nola-3 (Putative H/ACA ribonucleoprotein complex subunit 3), Caenorhabditis elegans

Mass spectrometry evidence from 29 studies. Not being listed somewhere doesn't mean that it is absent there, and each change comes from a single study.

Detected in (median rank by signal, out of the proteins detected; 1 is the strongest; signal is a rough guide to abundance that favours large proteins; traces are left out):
- gonad; rank 260 of 2500 (1 study)
- whole body; rank 630 of 5100 (8 studies, middle half 370 to 790)
- adult worm; rank 410 of 2100 (1 study)
- gravid adult; rank 610 of 3400 (1 study)
- whole organism; rank 750 of 4100 (6 studies, 510 to 1200)
- L4 larva; rank 810 of 3800 (2 studies, 760 to 860)
- germline; rank 410 of 720 (1 study)
- larva; rank 980 of 3300 (1 study)
- whole animal; rank 1400 of 4700 (4 studies, 1200 to 1700)
- whole worm; rank 780 of 1400 (1 study)
- intestine; rank 1100 of 2100 (1 study)
- dauer larva; rank 1500 of 3100 (1 study)
- young adult; rank 2000 of 5200 (2 studies, 1800 to 2200)

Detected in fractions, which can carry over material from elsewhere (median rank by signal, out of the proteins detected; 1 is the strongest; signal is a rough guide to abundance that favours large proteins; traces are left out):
- whole animal, polysomes; rank 750 of 2900 (1 study)
- whole animal, insoluble fraction; rank 920 of 3900 (1 study)
- L4 larva, mitochondria; rank 1400 of 5900 (1 study)

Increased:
- adult day 10 vs adult day 5, in single whole adult Caenorhabditis elegans worms: 2.3× (n=10)
- added Hsp16.2 vs no added chaperone, in insoluble fraction of lysate from non-synchronized hsp-17 deletion Caenorhabditis elegans heated at 37 °C: 3.2× (n=4)
- daf-2(e1370) vs wild type, both at day 15 of adulthood, in whole adult C. elegans worms: 2.6× (n=4)
- ncl-1 RNAi vs control RNAi at adult day 6, in whole adult Caenorhabditis elegans worms fed E. coli HT115: 1.9× (n=5)
- ncl-1 RNAi vs control RNAi at adult day 12, in whole adult Caenorhabditis elegans worms fed E. coli HT115: 2.5× (n=5)

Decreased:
- adult day 10 vs adult day 1, in single whole adult Caenorhabditis elegans worms: 2.7× (n=10)
- adult day 5 vs adult day 1, in single whole adult Caenorhabditis elegans worms: 7× (n=11)
- day 6 vs day 0, wild type, in insoluble protein aggregates from Caenorhabditis elegans: 5.3× (n=3)
- added Sip1 vs no added chaperone, in insoluble fraction of lysate from non-synchronized hsp-17 deletion Caenorhabditis elegans heated at 37 °C: 3.1× (n=4)
- day 5 vs day 1 of adulthood, wild type, in whole adult C. elegans worms: 3.4× (n=4)
- day 15 vs day 1 of adulthood, wild type, in whole adult C. elegans worms: 9.2× (n=4)

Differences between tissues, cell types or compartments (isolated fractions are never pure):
- gonad vs intestine, single-worm tissue, in Caenorhabditis elegans: 8.1× higher (n=6)
- gonad vs intestine, tissue pooled from five worms, in Caenorhabditis elegans: 3.6× higher (n=4)
- gonad vs intestine, in Caenorhabditis elegans: 7.3× higher (n=3)